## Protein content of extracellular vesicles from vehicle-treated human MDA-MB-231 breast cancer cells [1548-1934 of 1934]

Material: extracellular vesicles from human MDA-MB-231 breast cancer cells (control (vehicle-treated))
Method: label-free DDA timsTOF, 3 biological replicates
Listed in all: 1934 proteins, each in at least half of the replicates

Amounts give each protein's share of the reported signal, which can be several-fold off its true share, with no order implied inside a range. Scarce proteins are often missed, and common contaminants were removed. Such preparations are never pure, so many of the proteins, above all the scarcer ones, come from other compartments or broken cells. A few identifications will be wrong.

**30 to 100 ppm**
AIP: known location: cytoplasm
AP1G1: known location: Golgi and cytoplasmic vesicle
APPL1: known location: early endosome membrane and nucleus
ATP2A2: known location: endoplasmic reticulum and sarcoplasmic reticulum membrane
BMP1: known location: Golgi and secreted
BRIX1: known location: nucleus and nucleolus
CHST11: known location: Golgi
CST3: known location: secreted
CTNNB1: known location: cytoplasm and nucleus
DNAJC9: known location: nucleus and cytoplasm
EFEMP1: known location: secreted and extracellular space
ERBB2: known location: cell membrane and cell projection
FHL2: known location: cytoplasm and nucleus
GOLPH3: known location: Golgi and mitochondrion
GTPBP4: known location: nucleus and nucleolus
HABP2: known location: secreted
HCFC1: known location: cytoplasm and nucleus
HNRNPUL2: known location: nucleus
IGFALS: known location: secreted and extracellular space
KRT18: known location: nucleus and cytoplasm
LGALS3: known location: cytoplasm and nucleus
MAT2B
NAGK
NPC2: known location: secreted and endoplasmic reticulum
PGAP6: known location: cell membrane and lysosome
PKP1: known location: cell junction and desmosome
PLBD1: known location: lysosome
PSME4: known location: cytoplasm and cytosol
PTPRG: known location: membrane
RECQL: known location: nucleus
SEPTIN8: known location: cytoplasm and cytoskeleton
SLK: known location: cytoplasm
SMC1A: known location: nucleus and chromosome
SPART: known location: cytoplasm and midbody
TOR4A: known location: membrane
TTC38
UBA3

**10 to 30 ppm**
AAK1: known location: cell membrane and membrane
AAR2
AARSD1: known location: cytoplasm
AASDHPPT: known location: cytoplasm and cytosol
ABCD4: known location: endoplasmic reticulum and lysosome
ABCF1: known location: cytoplasm and nucleus
ABHD17B: known location: cell membrane and recycling endosome membrane
ABRAXAS2: known location: cytoplasm and nucleus
ACAP2: known location: cell membrane and endosome membrane
ACAT1: known location: mitochondrion
ACP2: known location: lysosome
ACSL3: known location: mitochondrion and peroxisome
ALAD: known location: cytoplasm and cytosol
ANAPC4: known location: nucleus
ANAPC7: known location: cytoplasm and cytoskeleton
ANKRD50: known location: endosome
AOC3/AOC2: known location: cell membrane
AP3D1: known location: cytoplasm and Golgi
AP3M1: known location: Golgi and cytoplasmic vesicle membrane
ARAP1: known location: cytoplasm and Golgi
ARFGEF2: known location: cytoplasm and membrane
ARHGAP18: known location: cytoplasm
ARHGAP29
ARHGEF7: known location: cell junction and focal adhesion
ARPC5L: known location: cytoplasm and cytoskeleton
ATG3: known location: cytoplasm
ATP13A3: known location: recycling endosome membrane and early endosome membrane
ATP5F1A: known location: mitochondrion and cell membrane
ATP6V1D: known location: membrane and cytoplasmic vesicle
ATXN10: known location: cytoplasm and perinuclear region
AURKA: known location: cytoplasm and cytoskeleton
BABAM2: known location: cytoplasm and nucleus
BAIAP2: known location: cytoplasm and membrane
BCAR3: known location: cytoplasm and cell junction
BDH2: known location: cytoplasm
BMPR2: known location: cell membrane
BOP1: known location: nucleus and nucleolus
C11orf54: known location: nucleus and cytoplasm
C1R: known location: secreted and cell surface
CARS1: known location: cytoplasm
CDC42BPA: known location: cytoplasm and cell projection
CEMIP2: known location: cell membrane
CHP1: known location: nucleus and cytoplasm
CHST14: known location: Golgi
CIP2A: known location: cytoplasm and chromosome
CKAP5: known location: cytoplasm and cytoskeleton
CLASP2/CLASP1: known location: cytoplasm and cytoskeleton
CMBL: known location: cytoplasm and cytosol
CNNM4/CNNM2: known location: cell membrane
CNOT1: known location: cytoplasm and p-body
COG2: known location: Golgi
COG3: known location: Golgi
COMP: known location: secreted and extracellular space
COPG2: known location: cytoplasm and cytosol
COPS5: known location: cytoplasm and cytosol
COPS7A: known location: cytoplasm and nucleus
CORO7: known location: Golgi and cytoplasmic vesicle
CPN1: known location: secreted and extracellular space
CPSF1: known location: nucleus and nucleoplasm
CS: known location: mitochondrion
CSK: known location: cytoplasm and cell membrane
CSNK1A1: known location: cytoplasm and cytoskeleton
CTDSPL: known location: nucleus
CUL1
CUL2: known location: nucleus
CUL3: known location: nucleus and Golgi
CUL4B: known location: cytoplasm and nucleus
CYCS: known location: mitochondrion
DAGLB: known location: cell membrane
DBN1: known location: cytoplasm and cell projection
DCBLD2: known location: membrane
DDOST: known location: endoplasmic reticulum
DDX19A/DDX19B: known location: cytoplasm and nucleus
DDX20: known location: cytoplasm and nucleus
DECR1: known location: mitochondrion
DENR: known location: cytoplasm
DHCR7: known location: endoplasmic reticulum
DPP9: known location: cytoplasm and cytosol
EBNA1BP2: known location: nucleus and nucleolus
EIF1AX/EIF1AY: known location: cytoplasm
EIF2A
EIF2B1: known location: cytoplasm and cytosol
EIF2B4: known location: cytoplasm and cytosol
EIF2S2: known location: cytoplasm and cytosol
EIF4A2
EIF4G2
ELAC2: known location: mitochondrion and nucleus
ELP1: known location: cytoplasm and nucleus
ELP3: known location: cytoplasm and nucleus
ENPP4: known location: cell membrane
EPHB4: known location: cell membrane
EPS15: known location: cytoplasm and cell membrane
EPS15L1: known location: cell membrane and nucleus
EPS8L2: known location: cytoplasm and cell projection
ERP29: known location: endoplasmic reticulum and melanosome
ERP44: known location: endoplasmic reticulum
EXOC1: known location: midbody and midbody ring
EXOC2: known location: midbody and midbody ring
EXOC5: known location: cytoplasm and midbody
EXOC7: known location: cytoplasm and cytosol
EXOSC4: known location: cytoplasm and nucleus
FAM171A1/FAM171A2: known location: cell membrane
FAM3C: known location: secreted and cytoplasmic vesicle
FARSB: known location: cytoplasm
FBL: known location: nucleus and nucleolus
FRMD8: known location: cytoplasm and cytosol
FRYL
FZD6: known location: membrane and cell membrane
GABARAPL2: known location: cytoplasmic vesicle and autophagosome
GBF1: known location: Golgi and endoplasmic reticulum
GBP1/GBP3: known location: cytoplasmic vesicle membrane and Golgi
GEMIN5: known location: nucleus and nucleoplasm
GLIPR1: known location: membrane
GLOD4: known location: mitochondrion
GNG10: known location: cell membrane
GNPNAT1: known location: Golgi and endosome membrane
GSDME: known location: cell membrane and cytoplasm
GSK3B: known location: cytoplasm and nucleus
GSTZ1: known location: cytoplasm
HECTD1
HECTD3: known location: cytoplasm and perinuclear region
HERC4: known location: cytoplasm and cytosol
HNRNPA3: known location: nucleus
HS2ST1: known location: Golgi
HSPA2: known location: cytoplasm and cytoskeleton
ICAM1: known location: membrane
IDE: known location: cytoplasm and cytosol
IDS: known location: lysosome
IFITM3/IFITM2: known location: cell membrane and late endosome membrane
IGF2BP2: known location: nucleus and cytoplasm
IKBKG: known location: cytoplasm and nucleus
IMPA1: known location: cytoplasm
IPO11: known location: cytoplasm and nucleus
ITGB3: known location: cell membrane and cell projection
KCNN4: known location: cell membrane and cell projection
KIAA0319L: known location: cytoplasmic granule membrane and Golgi
KIF20A: known location: Golgi and cytoplasm
KIF4A/KIF4B: known location: nucleus and cytoplasm
KIFBP: known location: cytoplasm and cytoskeleton
KRT7: known location: cytoplasm
KYAT3
LAMA2: known location: secreted and extracellular space
LAMTOR1: known location: lysosome and late endosome membrane
LGMN: known location: lysosome
LIMA1: known location: cytoplasm and cell junction
LPP: known location: nucleus and cytoplasm
LRP6: known location: cell membrane and endoplasmic reticulum
LRPPRC: known location: mitochondrion and nucleus
LRRC1: known location: cytoplasm and membrane
LRRC47
LRRC8C: known location: cell membrane and endoplasmic reticulum
LRRC8E: known location: cell membrane and endoplasmic reticulum
LYPLA2: known location: cytoplasm
MAN2A1: known location: Golgi
MAP2K3
MARCKSL1: known location: cytoplasm and cytoskeleton
MARK2: known location: cell membrane and cytoplasm
MCMBP: known location: nucleus
MCTS1/MCTS2: known location: cytoplasm
ME1: known location: cytoplasm
MEMO1
MGAT1: known location: Golgi and cytoplasm
MGAT4B: known location: Golgi
MGAT5: known location: Golgi and secreted
MIA3: known location: endoplasmic reticulum
MTOR: known location: lysosome and endoplasmic reticulum
MTREX: known location: nucleus and nucleoplasm
MVK: known location: cytoplasm and peroxisome
MYBBP1A: known location: cytoplasm and nucleus
MYG1: known location: nucleus and nucleoplasm
NAE1: known location: cell membrane
NAPG: known location: membrane and Golgi
NCAPH: known location: nucleus and cytoplasm
NCOA4: known location: cytoplasmic vesicle and autophagosome
NEK9: known location: cytoplasm and nucleus
NMNAT1: known location: nucleus
NOMO1/NOMO3: known location: endoplasmic reticulum
NUCB2: known location: Golgi and membrane
NUDT21: known location: nucleus and cytoplasm
NUP188: known location: nucleus and nuclear pore complex
NUP210: known location: nucleus and nuclear pore complex
NUP214: known location: nucleus and nuclear pore complex
NUP54: known location: nucleus and nuclear pore complex
NUP85: known location: nucleus and nuclear pore complex
NXF1: known location: nucleus and nucleoplasm
OASL: known location: nucleus and nucleolus
OGFR: known location: cytoplasm and nucleus
OLFML2A: known location: secreted
OPA1: known location: mitochondrion
OSBP: known location: cytoplasm and cytosol
OSBPL3: known location: endoplasmic reticulum and cytoplasm
OSBPL8: known location: endoplasmic reticulum and nucleus
PAK4: known location: cytoplasm
PAM: known location: cytoplasmic vesicle and secretory vesicle membrane
PDE12: known location: mitochondrion
PDIA4: known location: endoplasmic reticulum and melanosome
PDLIM1: known location: cytoplasm and cytoskeleton
PDLIM5: known location: postsynaptic density and presynapse
PDS5B: known location: nucleus
PEAR1: known location: cell membrane and cell projection
PF4/PF4V1: known location: secreted
PHF5A: known location: nucleus
PHLDB2: known location: cytoplasm and cell cortex
PIN1: known location: nucleus and cytoplasm
PKP2: known location: nucleus and cell junction
PLA2G15: known location: lysosome and secreted
PLBD2: known location: lysosome
PLCB3: known location: cytoplasm and membrane
PLD2: known location: cell membrane
PLXND1: known location: cell membrane and cell projection
PML: known location: nucleus and nucleoplasm
POLR2B: known location: nucleus
POP1: known location: nucleus and nucleolus
PPFIA1: known location: cytoplasm and cell cortex
PPM1G: known location: cytoplasm and membrane
PPP2R5E: known location: cytoplasm
PPP6R1: known location: cytoplasm
PRKAA1: known location: cytoplasm and nucleus
PRKACB: known location: cytoplasm and cell membrane
PRKCD: known location: cytoplasm and perinuclear region
PSD3: known location: cell membrane and cell projection
PSMD4
PSME2
PSPC1: known location: nucleus and nucleolus
PTGFRN: known location: endoplasmic reticulum and Golgi
PURB: known location: nucleus
PXN: known location: cytoplasm and cytoskeleton
Q5NV81, IGL c3955_light_IGLV1-47_IGLJ3
RAB27A: known location: membrane and melanosome
RAB3GAP2: known location: cytoplasm and endoplasmic reticulum
RAE1: known location: cytoplasm and nucleus
RAP1GDS1: known location: cytoplasm and cytosol
RAPH1/APBB1IP: known location: cell membrane and cell projection
RASA1: known location: cytoplasm
RBX1: known location: cytoplasm and nucleus
RDH11: known location: endoplasmic reticulum
RFC5: known location: nucleus
RHBDF1: known location: endoplasmic reticulum and Golgi
RHOB: known location: late endosome membrane and cell membrane
RIPOR1: known location: cytoplasm and Golgi
RNF167: known location: lysosome and endosome membrane
ROCK1: known location: cytoplasm and cytoskeleton
RPA2: known location: nucleus and pml body
RPL31: known location: cytoplasm
RPL7L1
RRS1: known location: nucleus and nucleolus
RSU1
RTRAF: known location: nucleus and cytoplasm
SCARB1: known location: cell membrane and membrane
SCRN1: known location: cytoplasm
SDC2: known location: membrane
SEC31A: known location: cytoplasm and cytoplasmic vesicle
SEH1L: known location: chromosome and centromere
SEMA4D: known location: cell membrane
SERPINE2: known location: secreted and extracellular space
SF3A1: known location: nucleus
SF3B2: known location: nucleus
SHC1: known location: cytoplasm and cell junction
SIL1: known location: endoplasmic reticulum
SLC26A2: known location: cell membrane and apical cell membrane
SLC39A6: known location: cell membrane and cell projection
SLC5A3: known location: apical cell membrane and basolateral cell membrane
SMARCE1: known location: nucleus
SMG8
SNRNP40: known location: nucleus
SNRPF: known location: cytoplasm and cytosol
SNX9: known location: cytoplasmic vesicle membrane and cell membrane
SPRYD7
SRC: known location: cell membrane and mitochondrion
STK38: known location: nucleus and cytoplasm
STX12: known location: endosome membrane and Golgi
TBC1D2: known location: cytoplasm and cytoplasmic vesicle
TBK1: known location: cytoplasm
TENM3: known location: cell membrane and cell projection
TGFB1I1: known location: cell junction and focal adhesion
TGFBI: known location: secreted and extracellular space
TGOLN2: known location: cell membrane and Golgi
THOC1: known location: nucleus and nucleoplasm
THOC2: known location: nucleus and cytoplasm
THOC6: known location: nucleus
TIPRL: known location: cytoplasm
TJP1: known location: cell membrane and cell junction
TMEM106B: known location: late endosome membrane and lysosome
TMOD3: known location: cytoplasm and cytoskeleton
TMX1: known location: endoplasmic reticulum and mitochondrion
TNFRSF10A: known location: cell membrane and membrane raft
TNIP1: known location: cytoplasm and nucleus
TNS3/TNS1: known location: cell junction and focal adhesion
TOM1L2
TOR2A: known location: endoplasmic reticulum
TP53BP1: known location: nucleus and chromosome
TRIM32: known location: cytoplasm and mitochondrion
TRMT61A: known location: nucleus
TSNAX: known location: cytoplasm and perinuclear region
TSPAN6: known location: membrane
TST: known location: mitochondrion
TUBB2A/TUBB2B: known location: cytoplasm and cytoskeleton
U2SURP: known location: nucleus
UBA2: known location: cytoplasm and nucleus
UBE2L3/UBE2L5: known location: nucleus and cytoplasm
UBE4A: known location: cytoplasm
UBR1: known location: cytoplasm and cytosol
UFM1: known location: nucleus and cytoplasm
UGDH
UMPS
USP24
UTP4: known location: nucleus and nucleolus
VPS13C: known location: mitochondrion and lipid droplet
VPS16: known location: late endosome membrane and lysosome
WASHC5: known location: cytoplasm and cytosol
WDR11: known location: cytoplasm and cytoskeleton
WRAP53: known location: nucleus and cajal body
XRN2: known location: nucleus and nucleolus
ZPR1: known location: nucleus and nucleolus
ZWILCH: known location: chromosome and centromere

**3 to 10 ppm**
A0A7P0TA47, Dihydrolipoamide S-acetyltransferase
AKR1A1: known location: cytoplasm and cytosol
ANKRD28: known location: nucleus and nucleoplasm
APEX1: known location: nucleus and nucleolus
ARFRP1: known location: Golgi
ARG1: known location: cytoplasm and cytoplasmic granule
BIRC6: known location: Golgi and endosome
BNIP3: known location: mitochondrion
C2CD5: known location: cytoplasmic vesicle membrane and cytoplasm
CHPF2: known location: Golgi
CHST7: known location: Golgi
CLCN6: known location: late endosome membrane
CTDSP1: known location: nucleus
DCAF8: known location: nucleus and cytoplasm
DCTN3: known location: cytoplasm and cytoskeleton
DOP1B: known location: early endosome membrane and Golgi
EIF2AK2: known location: cytoplasm and nucleus
GOT2: known location: mitochondrion and cell membrane
HK2: known location: mitochondrion and cytoplasm
MSLN: known location: cell membrane and Golgi
NDRG3
PAPOLA: known location: cytoplasm and nucleus
PIK3R4: known location: late endosome and cytoplasmic vesicle
PIP4P2: known location: late endosome membrane and lysosome
PPP2R5D: known location: cytoplasm and nucleus
PPP4C: known location: cytoplasm and nucleus
PRPSAP1
RABEP1: known location: cytoplasm and early endosome
RPS15: known location: cytoplasm
SDCBP2: known location: cytoplasm and nucleus
STK4: known location: cytoplasm and nucleus
TBC1D10B: known location: cytoplasm and cell membrane
TBCD: known location: cell junction and tight junction
USP47: known location: cytoplasm
VPS18: known location: late endosome membrane and lysosome